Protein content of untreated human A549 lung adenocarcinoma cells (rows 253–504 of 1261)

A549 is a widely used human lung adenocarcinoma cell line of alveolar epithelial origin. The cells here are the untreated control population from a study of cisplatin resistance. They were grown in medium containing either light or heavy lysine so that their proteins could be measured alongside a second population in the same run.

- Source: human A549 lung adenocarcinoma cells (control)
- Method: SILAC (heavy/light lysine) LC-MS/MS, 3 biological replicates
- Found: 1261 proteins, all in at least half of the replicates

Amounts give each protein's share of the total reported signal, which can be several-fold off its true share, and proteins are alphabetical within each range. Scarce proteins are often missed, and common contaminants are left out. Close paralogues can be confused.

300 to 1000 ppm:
- ABCC2
- ACAT1
- ACO1
- ACO2
- AIFM1
- AK2
- ALDH1B1
- ALDH7A1
- ANXA5
- APEX1
- ATP1A1
- ATP5F1C
- CAST
- CCAR2
- CCT3
- CCT5
- CCT7
- CD109
- CKAP4
- CLIC4
- COPA
- COPG1
- CTPS1
- DDB1
- DDOST
- DECR1
- DLD
- DNM2
- EEA1
- EIF2AK2
- EIF3A
- EIF4G1
- EIF4G2
- EIF5B
- ESD
- FARSB
- GANAB
- GARS1
- GATD3
- GGH
- GLRX3
- GLS
- GOT2
- GSTK1
- GTF2I
- H1-10
- HADHA
- HADHB
- HDGF
- HDLBP
- HIBADH
- HMGB3
- HNRNPAB
- HNRNPD
- HNRNPUL1
- HPGD
- HSPH1
- HTATIP2
- IGF2BP1
- IMPDH2
- IPO7
- ITGA3
- KHDRBS1
- LACTB2
- LMNA
- MARS1
- MAVS
- MLEC
- MOV10
- MYH10
- MYH11
- MYO1B
- NAP1L1
- NAPA
- NIT2
- OLA1
- PARP1
- PDHB
- PFKP
- PLEKHA5
- PRMT1
- PSAT1
- PSMC5
- PSMD1
- PSMD13
- PSMD8
- PSME2
- QDPR
- RARS1
- RDX
- RECQL
- RNPEP
- RPL6
- SERPINB1
- SETSIP
- SF3A1
- SLC25A1
- SLC25A11
- SLC27A2
- SND1
- SRP54
- SRP72
- SSR1
- STAT1
- STAT3
- SUCLG2
- TARS1
- TICAM2/TMED7
- TPM4
- TUBB3/TUBB6
- U2AF2
- UGP2
- UQCRC2
- VPS35
- WDR1
- YARS1
- YWHAH

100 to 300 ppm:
- ABCE1
- ABCF1
- ABHD10
- ACAA2
- ACTR2
- AHNAK2
- ANP32E
- AP2A2
- ARPC2
- BLVRA
- BZW1
- CA12
- CAP1
- CAPZA2
- CKAP5
- CLINT1
- CPSF6
- CYP24A1
- CYRIB
- DARS1
- DDX39B
- DDX6
- DENR
- DERA
- DHX9
- DLST
- DNM1L
- DYNC1I2
- EIF2S2
- EIF3B
- EIF3E
- EIF3G
- EIF3J
- EIF3L
- EIF4E
- EIF4H
- EPB41L1
- FAM120A
- GART
- GCLC
- GLUD1/GLUD2
- GNAI1/GNAI2/GNAT3/…
- GNB1/GNB2/GNB4
- GOT1
- GRB2
- GRHPR
- GSN
- HNRNPM
- HSP90AB4P
- IARS2
- IDE
- ITGAV
- KARS1
- LETM1
- LONP1
- MESD
- MRPL46
- MRPS7
- MTCH2
- MTDH
- MYBBP1A
- MYO1C
- NLN
- NRCAM
- NSF
- NSFL1C
- NSUN2
- NUDC
- NUDT5
- OTUB1
- PCNA
- PGM1
- PHGDH
- PKN2
- PLOD2
- PLS1
- PNP
- PON2
- PRDX1
- PSMA1
- PSMC1
- PSMC2
- PSMC3
- PSMD12
- PSMD3
- PSME3
- PUF60
- PYCR1
- RAB11B/RAB11A
- RAB14
- RAB21
- RAB34
- RAB8A
- RALB/RALA
- RPN2
- RTCB
- SAE1
- SCAMP1
- SDCBP
- SDHB
- SEPTIN2
- SERPINB6
- SERPINH1
- SFXN1
- SKIC3
- SLC12A2
- SNX2
- SSRP1
- ST13/ST13P5/ST13P4
- STOML2
- STRAP
- SUPT16H
- SYNCRIP
- TAF15/FUS
- TIGAR
- TMX1
- TOP1
- TP53I3
- TPD52L2
- TPM1
- TRAP1
- TRIM25
- TSG101
- TST
- TUBA1C
- TUFM
- TXNDC5
- UGGT1
- UGT1A9/UGT1A4/UGT1A3/…
- USO1
- VAPB
- VARS1
- VAT1
- WARS1
- ZYX